# Polar metabolites of mouse extensor digitorum longus muscle on a control diet (HILIC positive mode)

The extensor digitorum longus is a fast-twitch, mostly glycolytic hindlimb muscle. It was taken from young adult male C57BL/6J mice fed a purified control diet, and served as the reference group in a study of dietary restriction of the sulfur amino acids methionine and cysteine. Frozen muscle was ground, extracted with cold methanol, acetonitrile and water, and analysed by hydrophilic interaction chromatography with positive-ion mass spectrometry.

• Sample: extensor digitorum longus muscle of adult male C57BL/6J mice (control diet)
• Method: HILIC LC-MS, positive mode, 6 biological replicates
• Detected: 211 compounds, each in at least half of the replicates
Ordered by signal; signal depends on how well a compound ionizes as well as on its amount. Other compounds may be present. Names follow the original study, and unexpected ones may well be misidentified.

1. Creatine
2. Anserine or Homocarnosine
3. Taurine
4. Carnitine
5. Carnosine
6. Acetylcarnitine
7. Glycerophosphocholine
8. Phosphocreatine
9. ATP
10. Betaine
11. Glutamine
12. 4-Trimethylammoniobutanoic acid
13. CAR 18:1
14. CAR 16:0
15. NAD+
16. Creatinine
17. IMP
18. Glycerol 3-phosphate
19. CAR 18:2
20. Arginine
21. CAR 12:0
22. Alanine
23. Proline
24. CAR 6:0
25. CAR 16:1
26. Adenosine
27. CAR 4:0
28. CAR 10:0
29. CAR 14:0
30. Hexose phosphate
31. Citrulline
32. CAR 8:0
33. CAR 14:1
34. CAR 18:0
35. Glutamic acid
36. Nicotinamide
37. AMP
38. Histidine
39. Acetylcholine
40. CAR 3:0
41. CAR 14:2
42. Methylhistidine
43. Phosphorylcholine
44. Trimethylamine N-oxide
45. 5'-Methylthioadenosine
46. CAR 16:2
47. Phenylalanine
48. Lysine
49. Taurocyamine
50. Trigonelline
51. Oleoyl ethanolamide
52. beta-Alanine
53. 3-Methylglutaconic acid
54. Betaine aldehyde
55. Adenine
56. Sphingosine 20:1
57. ADP-ribose
58. ADP
59. Sphingosine
60. Dihydrouracil
61. Homoserine
62. 5-Aminolevulinic acid or Propionylglycine
63. FA 20:2
64. Glucosamine 6-phosphate
65. Serine
66. Hypoxanthine
67. 3-Phosphoglyceric acid or 2-Phosphoglyceric acid
68. Aspartic acid
69. Asparagine
70. Phosphoethanolamine
71. 3-Hydroxyanthranilic acid
72. FA 20:1
73. CAR 5:0
74. 1-Aminocyclopropanecarboxylic acid
75. UTP
76. UDP-N-acetylglucosamine
77. CAR 8:1
78. CAR 10:2
79. Thymine
80. Glutathione disulfide
81. Pipecolic acid
82. N-Methyl-D-aspartic acid
83. FA 18:3
84. Fucitol
85. CAR 15:0
86. N-Palmitoyl taurine
87. Cytosine
88. Fructose 1,6-bisphosphate
89. Glutathione
90. N-Stearoyl taurine
91. N-Acetylaspartylglutamic acid
92. GABA
93. N-alpha-Acetylarginine
94. Tryptophan
95. N-Oleoyl taurine
96. FA 18:1
97. UDP
98. FA 14:1
99. Acetylphosphate
100. FA 26:6
101. NADP+
102. N-Linoleoyl taurine
103. GMP
104. Homoveratric acid
105. Pantothenic acid
106. CAR 10:3
107. FA 18:2
108. Homocitrulline
109. Fucose 1-phosphate
110. CAR 20:0
111. Phenylbutyric acid
112. Lumichrome
113. SM 18:1;O2/22:0
114. FA 18:4
115. CMP-N-acetylneuraminic acid
116. GTP
117. Aminoadipic acid
118. CDP-ethanolamine
119. FA 20:3
120. CTP
121. Guanidoacetic acid
122. Cytidine
123. Phosphoenolpyruvic acid
124. Tyrosine
125. CMP
126. Ureidopropionic acid
127. UMP
128. S-Adenosylhomocysteine
129. CAR 5:1
130. Thiamine monophosphate
131. Thiamine pyrophosphate
132. 1-Pyrroline-5-carboxylic acid
133. N6-Acetyllysine
134. Pyridoxal
135. Aminoisobutyric acid
136. Glucosamine
137. N-Lignoceryl taurine
138. N-Acetyllysine
139. Thymidine
140. 3-Hydroxy-3-methylglutaric acid or 2-Hydroxyadipic acid
141. FA 19:1
142. Homoarginine
143. Urocanic acid
144. Argininosuccinic acid
145. FA 22:3
146. Cystine
147. GDP-mannose
148. Capryloylglycine
149. Cinnamic acid
150. Trehalose 6-phosphate
151. Glycylproline
152. Inosine
153. FA 16:1
154. Ornithine
155. Acetyl-CoA
156. Guanine
157. 6-Phosphogluconic acid
158. GDP
159. 5-Methylcytosine
160. Uracil
161. Arachidonoyl glycine
162. Deoxycytidine
163. CDP
164. FA 22:6
165. Guanosine
166. Diaminopimelic acid
167. Methylimidazoleacetic acid
168. N-Acetylserotonin
169. FA 19:2
170. N-Glutamyl taurine
171. FA 22:2
172. LSM 18:0;O2
173. Ophthalmic acid
174. Adenosine 2',3'-cyclic phosphate
175. 4-Guanidinobutanoic acid
176. Pyridoxamine 5'-phosphate
177. Sphingosine 1-phosphate
178. Mannitol 1-phosphate
179. N-Acetylornithine
180. N-Acetylneuraminic acid
181. FA 18:0
182. Cysteine-glutathione disulfide
183. NMN
184. FA 22:5
185. Pyroglutamic acid
186. Allantoin
187. Hypotaurine
188. Muramic acid
189. Deoxyuridine
190. Xanthurenic acid
191. 2-Amino-3-phosphonopropionic acid
192. Ribose 5-phosphate
193. 4-Aminobenzoic acid
194. Biotin
195. FAD
196. 2-Hydroxybutyric acid
197. N-Acetylaspartic acid
198. Dephospho-CoA
199. Kynurenine
200. CAR 22:0
201. Xanthine
202. Dehydrocarnitine
203. N-Acetylglutamine
204. 3,5-Diiodothyronine
205. Deoxyadenosine
206. N-Acetylasparagine
207. Uridine
208. Mevalonic acid 5-pyrophosphate
209. Cystathionine
210. Gluconolactone
211. Androstenedione

The list is led by the classic muscle osmolytes and energy buffers: creatine, taurine, carnitine and the histidine dipeptides carnosine and anserine or homocarnosine, followed by acetylcarnitine, with phosphocreatine and ATP further down. Carnosine and anserine are especially rich in fast glycolytic fibres, where they buffer protons. A ladder of short- to long-chain acylcarnitines, such as CAR 18:1 and CAR 16:0, reflects fatty acid transport into mitochondria.